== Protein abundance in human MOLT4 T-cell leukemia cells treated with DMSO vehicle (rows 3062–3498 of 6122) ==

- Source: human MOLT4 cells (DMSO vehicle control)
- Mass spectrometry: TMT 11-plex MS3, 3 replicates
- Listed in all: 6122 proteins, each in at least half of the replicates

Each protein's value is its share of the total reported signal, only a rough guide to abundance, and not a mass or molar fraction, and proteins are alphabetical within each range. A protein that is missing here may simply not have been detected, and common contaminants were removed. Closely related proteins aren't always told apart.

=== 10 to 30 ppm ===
AAGAB (Alpha- and gamma-adaptin-binding protein p34); AAMDC (Mth938 domain-containing protein); AATF (Protein AATF); ABHD12 (Lysophosphatidylserine lipase ABHD12); ABHD14B (Putative protein-lysine deacylase ABHD14B); ACAA2 (3-ketoacyl-CoA thiolase, mitochondrial); ACADS (Short-chain specific acyl-CoA dehydrogenase, mitochondrial); ACAP1 (Arf-GAP with coiled-coil, ANK repeat and PH domain-containing protein 1); ADPGK (ADP-dependent glucokinase).
AFG2B (ATPase family gene 2 protein homolog B); AGO1 (Protein argonaute-1); AKAP17A (A-kinase anchor protein 17A); ALAD (Delta-aminolevulinic acid dehydratase); ALG5 (Dolichyl-phosphate beta-glucosyltransferase); ANKFY1 (Rabankyrin-5); ANKRD13A (Ankyrin repeat domain-containing protein 13A); ANLN (Anillin); APOBEC3C (DNA dC->dU-editing enzyme APOBEC-3C).
ARAP1 (Arf-GAP with Rho-GAP domain, ANK repeat and PH domain-containing protein 1); ARHGAP30 (Rho GTPase-activating protein 30); ARHGAP35 (Rho GTPase-activating protein 35); ARID1B (AT-rich interactive domain-containing protein 1B); ARID4B (AT-rich interactive domain-containing protein 4B); AS3MT (Arsenite methyltransferase); ASAP1 (Arf-GAP with SH3 domain, ANK repeat and PH domain-containing protein 1); ASCC2 (Activating signal cointegrator 1 complex subunit 2); ASF1B (Histone chaperone ASF1B).
ATP6V0A2 (V-type proton ATPase 116 kDa subunit a 2); ATPAF1 (ATP synthase mitochondrial F1 complex assembly factor 1); AURKA (Aurora kinase A); BAG4 (BAG family molecular chaperone regulator 4); BCL2L1 (Bcl-2-like protein 1); BNIP1 (Vesicle transport protein SEC20); BPHL (Serine hydrolase BPHL); BRCC3 (Lys-63-specific deubiquitinase BRCC36); BRD8 (Bromodomain-containing protein 8).
BRIP1 (Fanconi anemia group J protein); BTF3L4 (Transcription factor BTF3 homolog 4); BUB1B (Mitotic checkpoint serine/threonine-protein kinase BUB1 beta); C15orf40 (UPF0235 protein C15orf40); C1D (Nuclear nucleic acid-binding protein C1D); C1orf50 (Uncharacterized protein C1orf50); CA8 (Carbonic anhydrase-related protein); CALCOCO2 (Calcium-binding and coiled-coil domain-containing protein 2); CARS2 (Probable cysteine--tRNA ligase, mitochondrial).
CASP10 (Caspase-10); CASP7 (Caspase-7); CASP8 (Caspase-8); CBR4 (3-oxoacyl-[acyl-carrier-protein] reductase); CCDC22 (Coiled-coil domain-containing protein 22); CCDC43 (Coiled-coil domain-containing protein 43); CCDC6 (Coiled-coil domain-containing protein 6); CCS (Copper chaperone for superoxide dismutase); CD6 (T-cell differentiation antigen CD6).
CD82 (CD82 antigen); CDCA3 (Cell division cycle-associated protein 3); CDK9 (Cyclin-dependent kinase 9); CDKN2AIPNL (CDKN2AIP N-terminal-like protein); CEP97 (Centrosomal protein of 97 kDa); CERT1 (Ceramide transfer protein); CHD2 (Chromodomain-helicase-DNA-binding protein 2); CHLSN (Protein cholesin); CHRAC1 (Chromatin accessibility complex protein 1).
CIAO1 (Probable cytosolic iron-sulfur protein assembly protein CIAO1); CIAO2B (Cytosolic iron-sulfur assembly component 2B); CISD1 (CDGSH iron-sulfur domain-containing protein 1); CKAP4 (Cytoskeleton-associated protein 4); CLK3 (Dual specificity protein kinase CLK3); CLSPN (Claspin); CNOT10 (CCR4-NOT transcription complex subunit 10); CNOT11 (CCR4-NOT transcription complex subunit 11); CNOT2 (CCR4-NOT transcription complex subunit 2).
CNOT6L (CCR4-NOT transcription complex subunit 6-like); COG4 (Conserved oligomeric Golgi complex subunit 4); COIL (Coilin); COMMD4 (COMM domain-containing protein 4); COMMD8 (COMM domain-containing protein 8); COX15 (Heme A synthase COX15); CPD (Carboxypeptidase D); CUTC (Copper homeostasis protein cutC homolog); CXCR4 (C-X-C chemokine receptor type 4).
CYP20A1 (Cytochrome P450 20A1); DBT (Lipoamide acyltransferase component of branched-chain alpha-keto acid dehydrogenase complex, mitochondrial); DCAF13 (DDB1- and CUL4-associated factor 13); DCAF16 (DDB1- and CUL4-associated factor 16); DCAKD (Dephospho-CoA kinase domain-containing protein); DCTD (Deoxycytidylate deaminase); DCTN5 (Dynactin subunit 5); DDX31 (ATP-dependent DNA helicase DDX31); DHCR24 (Delta(24)-sterol reductase).
DHX40 (Probable ATP-dependent RNA helicase DHX40); DIP2B (Disco-interacting protein 2 homolog B); DNAJC10 (DnaJ homolog subfamily C member 10); DNAJC17 (DnaJ homolog subfamily C member 17); DNASE2 (Deoxyribonuclease-2-alpha); DNMT3A (DNA (cytosine-5)-methyltransferase 3A); DNTTIP1 (Deoxynucleotidyltransferase terminal-interacting protein 1); DOCK10 (Dedicator of cytokinesis protein 10); DPM3 (Dolichol-phosphate mannosyltransferase subunit 3).
DR1 (Protein Dr1); DSN1 (Kinetochore-associated protein DSN1 homolog); DUS1L (tRNA-dihydrouridine(16/17) synthase [NAD(P)(+)]-like); DYRK1A (Dual specificity tyrosine-phosphorylation-regulated kinase 1A); EIF4E2 (Eukaryotic translation initiation factor 4E type 2); EIPR1 (EARP and GARP complex-interacting protein 1); ELL (RNA polymerase II elongation factor ELL); ELOA (Elongin-A); ELP2 (Elongator complex protein 2).
ELP6 (Elongator complex protein 6); EMC3 (ER membrane protein complex subunit 3); EMC7 (Endoplasmic reticulum membrane protein complex subunit 7); EMC8 (ER membrane protein complex subunit 8); ERC1 (ELKS/Rab6-interacting/CAST family member 1); ERCC3 (General transcription and DNA repair factor IIH helicase/translocase subunit XPB); ERCC4 (DNA repair endonuclease XPF); FAM117B (Protein FAM117B); FAM3C (Protein FAM3C).
FASTKD5 (FAST kinase domain-containing protein 5, mitochondrial); FECH (Ferrochelatase, mitochondrial); FLOT2 (Flotillin-2); FN1 (Fibronectin); FOXK1 (Forkhead box protein K1); FOXK2 (Forkhead box protein K2); FSIP2 (Fibrous sheath-interacting protein 2); GALE (UDP-glucose 4-epimerase); GALK2 (N-acetylgalactosamine kinase).
GFM2 (Ribosome-releasing factor 2, mitochondrial); GGA3 (ADP-ribosylation factor-binding protein GGA3); GIT2 (ARF GTPase-activating protein GIT2); GLA (Alpha-galactosidase A); GLE1 (mRNA export factor GLE1); GMEB1 (Glucocorticoid modulatory element-binding protein 1); GMEB2 (Glucocorticoid modulatory element-binding protein 2); GMNN (Geminin); GNB1L (Guanine nucleotide-binding protein subunit beta-like protein 1).
GNL3L (Guanine nucleotide-binding protein-like 3-like protein); GNS (N-acetylglucosamine-6-sulfatase); GON7 (EKC/KEOPS complex subunit GON7); GOSR1 (Golgi SNAP receptor complex member 1); GPATCH4 (G patch domain-containing protein 4); GTF2A2 (Transcription initiation factor IIA subunit 2); GTF2H4 (General transcription factor IIH subunit 4); GTF3A (Transcription factor IIIA); H3BN98 (40S ribosomal protein S15a).
HAUS1 (HAUS augmin-like complex subunit 1); HAUS4 (HAUS augmin-like complex subunit 4); HAUS6 (HAUS augmin-like complex subunit 6); HAUS8 (HAUS augmin-like complex subunit 8); HAX1 (HCLS1-associated protein X-1); HCCS (Holocytochrome c-type synthase); HDHD2 (Haloacid dehalogenase-like hydrolase domain-containing protein 2); HEATR3 (HEAT repeat-containing protein 3); HEBP1 (Heme-binding protein 1).
HECTD1 (E3 ubiquitin-protein ligase HECTD1); HPCAL1/HPCA (Hippocalcin-like protein 1); HSP90AB4P (Putative heat shock protein HSP 90-beta 4); ICAM2 (Intercellular adhesion molecule 2); ICAM3 (Intercellular adhesion molecule 3); IDH3G (Isocitrate dehydrogenase [NAD] subunit gamma, mitochondrial); IER3IP1 (Immediate early response 3-interacting protein 1); IFIT3 (Interferon-induced protein with tetratricopeptide repeats 3); IFT74 (Intraflagellar transport protein 74 homolog).
IKBKB (Inhibitor of nuclear factor kappa-B kinase subunit beta); ILVBL (2-hydroxyacyl-CoA lyase 2); IMP3 (U3 small nucleolar ribonucleoprotein protein IMP3); INTS11 (Integrator complex subunit 11); INTS12 (Integrator complex subunit 12); INTS7 (Integrator complex subunit 7); IPO4 (Importin-4); IRF2BPL (Probable E3 ubiquitin-protein ligase IRF2BPL); IVNS1ABP (Influenza virus NS1A-binding protein).
JUND (Transcription factor JunD); KAT6A (Histone acetyltransferase KAT6A); KAT8 (Histone acetyltransferase KAT8); KATNA1 (Katanin p60 ATPase-containing subunit A1); KDM2B (Lysine-specific demethylase 2B); KDM4B (Lysine-specific demethylase 4B); KDM8 (Bifunctional peptidase and arginyl-hydroxylase JMJD5); KIF20B (Kinesin-like protein KIF20B); KIFBP (KIF-binding protein).
KMT2A (Histone-lysine N-methyltransferase 2A); L2HGDH (L-2-hydroxyglutarate dehydrogenase, mitochondrial); L3MBTL3 (Lethal(3)malignant brain tumor-like protein 3); LACTB2 (Endoribonuclease LACTB2); LAMTOR2 (Ragulator complex protein LAMTOR2); LIN54 (Protein lin-54 homolog); LLPH (Protein LLP homolog); LNPK (Endoplasmic reticulum junction formation protein lunapark); LPXN (Leupaxin).
LRRC41 (Leucine-rich repeat-containing protein 41); LSM12 (Protein LSM12); LUZP1 (Leucine zipper protein 1); LYRM4 (LYR motif-containing protein 4); MAP1LC3B/MAP1LC3B2/MAP1LC3A (Microtubule-associated protein 1 light chain 3 beta); MAP4K1 (Mitogen-activated protein kinase kinase kinase kinase 1); MAP9 (Microtubule-associated protein 9); MAU2 (MAU2 chromatid cohesion factor homolog); MBD2 (Methyl-CpG-binding domain protein 2).
MCM3AP (Germinal-center associated nuclear protein); MCRIP1 (Mapk-regulated corepressor-interacting protein 1); MCRS1 (Microspherule protein 1); MEA1 (Male-enhanced antigen 1); MEAF6 (Chromatin modification-related protein MEAF6); MECR (Enoyl-[acyl-carrier-protein] reductase, mitochondrial); MED12 (Mediator of RNA polymerase II transcription subunit 12); MED15 (Mediator of RNA polymerase II transcription subunit 15); MED18 (Mediator of RNA polymerase II transcription subunit 18).
MED20 (Mediator of RNA polymerase II transcription subunit 20); MED22 (Mediator of RNA polymerase II transcription subunit 22); MED23 (Mediator of RNA polymerase II transcription subunit 23); MED28 (Mediator of RNA polymerase II transcription subunit 28); MED8 (Mediator of RNA polymerase II transcription subunit 8); MEMO1 (Protein MEMO1); MEN1 (Menin); METTL16 (RNA N(6)-adenosine-methyltransferase METTL16); MGME1 (Mitochondrial genome maintenance exonuclease 1).
MIF4GD (MIF4G domain-containing protein); MIS12 (Protein MIS12 homolog); MND1 (Meiotic nuclear division protein 1 homolog); MOCS3 (Adenylyltransferase and sulfurtransferase MOCS3); MPDU1 (Mannose-P-dolichol utilization defect 1 protein); MPHOSPH6 (M-phase phosphoprotein 6); MPZL1 (Myelin protein zero-like protein 1); MRGBP (MRG/MORF4L-binding protein); MRI1 (Methylthioribose-1-phosphate isomerase).
MRPL13 (Large ribosomal subunit protein uL13m); MRPL14 (Large ribosomal subunit protein uL14m); MRPL20 (Large ribosomal subunit protein bL20m); MRPL23 (Large ribosomal subunit protein uL23m); MRPL3 (Large ribosomal subunit protein uL3m); MRPL4 (Large ribosomal subunit protein uL4m); MRPL45 (Large ribosomal subunit protein mL45); MRPS11 (Small ribosomal subunit protein uS11m); MRPS15 (Small ribosomal subunit protein uS15m).
MRPS16 (Small ribosomal subunit protein bS16m); MRPS2 (Small ribosomal subunit protein uS2m); MRPS25 (Small ribosomal subunit protein mS25); MRPS6 (Small ribosomal subunit protein bS6m); MSL2 (E3 ubiquitin-protein ligase MSL2); MSTO1 (Protein misato homolog 1); MX1 (Interferon-induced GTP-binding protein Mx1); MYB (Transcriptional activator Myb); MYBL2 (Myb-related protein B).
MZT2B/MZT2A (Mitotic-spindle organizing protein 2B); NAA16 (N-alpha-acetyltransferase 16, NatA auxiliary subunit); NAA35 (N-alpha-acetyltransferase 35, NatC auxiliary subunit); NACC1 (Nucleus accumbens-associated protein 1); NCBP2 (Nuclear cap-binding protein subunit 2); NCOR1 (Nuclear receptor corepressor 1); NDUFA11 (NADH dehydrogenase [ubiquinone] 1 alpha subcomplex subunit 11); NDUFA2 (NADH dehydrogenase [ubiquinone] 1 alpha subcomplex subunit 2); NDUFA6 (NADH dehydrogenase [ubiquinone] 1 alpha subcomplex subunit 6).
NDUFAF7 (Protein arginine methyltransferase NDUFAF7, mitochondrial); NDUFB9 (NADH dehydrogenase [ubiquinone] 1 beta subcomplex subunit 9); NDUFS6 (NADH dehydrogenase [ubiquinone] iron-sulfur protein 6, mitochondrial); NEK7 (Serine/threonine-protein kinase Nek7); NFU1 (NFU1 iron-sulfur cluster scaffold homolog, mitochondrial); NFXL1 (NF-X1-type zinc finger protein NFXL1); NFYA (Nuclear transcription factor Y subunit alpha); NME7 (Nucleoside diphosphate kinase homolog 7); NMI (N-myc-interactor).
NOL9 (Polynucleotide 5'-hydroxyl-kinase NOL9); NOP16 (Nucleolar protein 16); NOPCHAP1 (NOP protein chaperone 1); NOSIP (Nitric oxide synthase-interacting protein); NOVA2 (RNA-binding protein Nova-2); NSMAF (Protein FAN); NSMCE2 (E3 SUMO-protein ligase NSE2); NUBP1 (Cytosolic Fe-S cluster assembly factor NUBP1); NUBP2 (Cytosolic Fe-S cluster assembly factor NUBP2).
NUDT2 (Bis(5'-nucleosyl)-tetraphosphatase [asymmetrical]); NUP35 (Nucleoporin NUP35); ORC3 (Origin recognition complex subunit 3); ORC4 (Origin recognition complex subunit 4); ORMDL1/ORMDL2 (ORM1-like protein 1); OSBPL9 (Oxysterol-binding protein-related protein 9); OTUD6B (Deubiquitinase OTUD6B); OTULIN (Ubiquitin thioesterase otulin); OXA1L (Mitochondrial inner membrane protein OXA1L).
PAFAH1B2 (Platelet-activating factor acetylhydrolase IB subunit alpha2); PALS2 (Protein PALS2); PARP16 (Protein mono-ADP-ribosyltransferase PARP16); PARP2 (Poly [ADP-ribose] polymerase 2); PATL1 (Protein PAT1 homolog 1); PCBP3 (Poly(rC)-binding protein 3); PCNT (Pericentrin); PCYT2 (Ethanolamine-phosphate cytidylyltransferase); PDE6D (Retinal rod rhodopsin-sensitive cGMP 3',5'-cyclic phosphodiesterase subunit delta).
PDLIM1 (PDZ and LIM domain protein 1); PDPK1/PDPK2P (3-phosphoinositide-dependent protein kinase 1); PDXP (Chronophin); PEF1 (Peflin); PHF20L1 (PHD finger protein 20-like protein 1); PHF8 (Histone lysine demethylase PHF8); PIP4K2C (Phosphatidylinositol 5-phosphate 4-kinase type-2 gamma); PMS1 (PMS1 protein homolog 1); POLA2 (DNA polymerase alpha subunit B).
POLG (DNA polymerase subunit gamma-1); POLR1B (DNA-directed RNA polymerase I subunit RPA2); POLR2D (DNA-directed RNA polymerase II subunit RPB4); POLR2L (DNA-directed RNA polymerases I, II, and III subunit RPABC5); PPFIA1 (Liprin-alpha-1); PPM1F (Protein phosphatase 1F); PPP1R2/PPP1R2B (Protein phosphatase inhibitor 2); PPP2R5A (Serine/threonine-protein phosphatase 2A 56 kDa regulatory subunit alpha isoform); PRC1 (Protein regulator of cytokinesis 1).
PRKCI (Protein kinase C iota type); PRPF39 (Pre-mRNA-processing factor 39); PSME4 (Proteasome activator complex subunit 4); PSMG3 (Proteasome assembly chaperone 3); PTPN2 (Tyrosine-protein phosphatase non-receptor type 2); PTPRA (Receptor-type tyrosine-protein phosphatase alpha); PTRH2 (Peptidyl-tRNA hydrolase 2, mitochondrial); PYCR3 (Pyrroline-5-carboxylate reductase 3); RAB28 (Ras-related protein Rab-28).
RAB9A (Ras-related protein Rab-9A); RABGGTB (Geranylgeranyl transferase type-2 subunit beta); RABL3 (Rab-like protein 3); RAD51AP1 (RAD51-associated protein 1); RADX (RPA-related protein RADX); RALBP1 (RalA-binding protein 1); RAMAC/RAMACL (RNA guanine-N7 methyltransferase activating subunit); RASAL3 (RAS protein activator like-3); RASSF2 (Ras association domain-containing protein 2).
RCOR3 (REST corepressor 3); RETREG3 (Reticulophagy regulator 3); RIGI (Antiviral innate immune response receptor RIG-I); RIOX1 (Ribosomal oxygenase 1); RIPK1 (Receptor-interacting serine/threonine-protein kinase 1); RMDN3 (Regulator of microtubule dynamics protein 3); RMND1 (Required for meiotic nuclear division protein 1 homolog); RNGTT (mRNA-capping enzyme); RPL36AL (Ribosomal protein eL42-like).
RPP30 (Ribonuclease P protein subunit p30); RPS6KB1 (Ribosomal protein S6 kinase beta-1); RRAS2 (Ras-related protein R-Ras2); RRP8 (Ribosomal RNA-processing protein 8); RTTN (Rotatin); SAP130 (Histone deacetylase complex subunit SAP130); SAP30 (Histone deacetylase complex subunit SAP30); SAP30BP (SAP30-binding protein); SCRN1 (Secernin-1).
SDCBP (Syntenin-1); SDE2 (Splicing regulator SDE2); SEPTIN8 (Septin-8); SETDB1 (Histone-lysine N-methyltransferase SETDB1); SH3BGRL3 (SH3 domain-binding glutamic acid-rich-like protein 3); SHCBP1 (SHC SH2 domain-binding protein 1); SIX6 (Homeobox protein SIX6); SKA3 (Spindle and kinetochore-associated protein 3); SLC1A4 (Neutral amino acid transporter A).
SLC25A19 (Mitochondrial thiamine pyrophosphate carrier); SLC38A2 (Sodium-coupled neutral amino acid symporter 2); SLC44A1 (Choline transporter-like protein 1); SMAD1 (Mothers against decapentaplegic homolog 1); SMAD2 (Mothers against decapentaplegic homolog 2); SMG1 (Serine/threonine-protein kinase SMG1); SORBS3 (Vinexin); SPAG5 (Sperm-associated antigen 5); SPG21 (Maspardin).
SPIN1 (Spindlin-1); SPTLC2 (Serine palmitoyltransferase 2); SRBD1 (S1 RNA-binding domain-containing protein 1); SREK1 (Splicing regulatory glutamine/lysine-rich protein 1); STAMBPL1 (AMSH-like protease); STK10 (Serine/threonine-protein kinase 10); STK38 (Serine/threonine-protein kinase 38); STX18 (Syntaxin-18); STX7 (Syntaxin-7).
STXBP1 (Syntaxin-binding protein 1); SVIP (Small VCP/p97-interacting protein); TADA3 (Transcriptional adapter 3); TASOR (Protein TASOR); TAX1BP3 (Tax1-binding protein 3); TBC1D13 (TBC1 domain family member 13); TBL2 (Transducin beta-like protein 2); TDRKH (Tudor and KH domain-containing protein); TIGAR (Fructose-2,6-bisphosphatase TIGAR).
TIMM9 (Mitochondrial import inner membrane translocase subunit Tim9); TM9SF2 (Transmembrane 9 superfamily member 2); TMEM230 (Transmembrane protein 230); TMEM30A (Cell cycle control protein 50A); TOMM20 (Mitochondrial import receptor subunit TOM20 homolog); TOP3A (DNA topoisomerase 3-alpha); TOR1A (Torsin-1A); TRAPPC5 (Trafficking protein particle complex subunit 5); TRIM26 (Tripartite motif-containing protein 26).
TSEN15 (tRNA-splicing endonuclease subunit Sen15); TSR2 (Pre-rRNA-processing protein TSR2 homolog); TTC4 (Tetratricopeptide repeat protein 4); TTF2 (Transcription termination factor 2); TUBB4A (Tubulin beta-4A chain); TUSC3 (Dolichyl-diphosphooligosaccharide--protein glycosyltransferase subunit TUSC3); TUT1 (Speckle targeted PIP5K1A-regulated poly(A) polymerase); TXNDC9 (Thioredoxin domain-containing protein 9); TXNRD2 (Thioredoxin reductase 2, mitochondrial).
UBA7 (Ubiquitin-like modifier-activating enzyme 7); UBE2A (Ubiquitin-conjugating enzyme E2 A); UBE2E2 (Ubiquitin-conjugating enzyme E2 E2); UBE2Q1 (Ubiquitin-conjugating enzyme E2 Q1); UBL4A (Ubiquitin-like protein 4A); UBL5 (Ubiquitin-like protein 5); UCK2 (Uridine-cytidine kinase 2); UCKL1 (Uridine-cytidine kinase-like 1); UHRF2 (E3 ubiquitin-protein ligase UHRF2).
UNC119B (Protein unc-119 homolog B); URM1 (Ubiquitin-related modifier 1); UTP3 (Something about silencing protein 10); VAMP7 (Vesicle-associated membrane protein 7); VARS2 (Valine--tRNA ligase, mitochondrial); VEZF1 (Vascular endothelial zinc finger 1); VIPAS39 (Spermatogenesis-defective protein 39 homolog); VKORC1L1 (Vitamin K epoxide reductase complex subunit 1-like protein 1); VMA21 (Vacuolar ATPase assembly integral membrane protein VMA21).
VPS28 (Vacuolar protein sorting-associated protein 28 homolog); VPS33B (Vacuolar protein sorting-associated protein 33B); VPS51 (Vacuolar protein sorting-associated protein 51 homolog); VPS52 (Vacuolar protein sorting-associated protein 52 homolog); VPS53 (Vacuolar protein sorting-associated protein 53 homolog); VRK3 (Serine/threonine-protein kinase VRK3); VTI1A (Vesicle transport through interaction with t-SNAREs homolog 1A); WAC (WW domain-containing adapter protein with coiled-coil); WASH3P/WASH2P/WASHC1/… (Putative WAS protein family homolog 3).
WDR33 (pre-mRNA 3' end processing protein WDR33); WDR4 (tRNA (guanine-N(7)-)-methyltransferase non-catalytic subunit WDR4); WDR76 (WD repeat-containing protein 76); WDR89 (WD repeat-containing protein 89); WRN (Bifunctional 3'-5' exonuclease/ATP-dependent helicase WRN); XPO6 (Exportin-6); YIPF5 (Protein YIPF5); ZBTB11 (Zinc finger and BTB domain-containing protein 11); ZBTB21 (Zinc finger and BTB domain-containing protein 21).
ZCCHC3 (Zinc finger CCHC domain-containing protein 3); ZEB1 (Zinc finger E-box-binding homeobox 1); ZKSCAN1 (Zinc finger protein with KRAB and SCAN domains 1); ZNF384 (Zinc finger protein 384); ZNF598 (E3 ubiquitin-protein ligase ZNF598).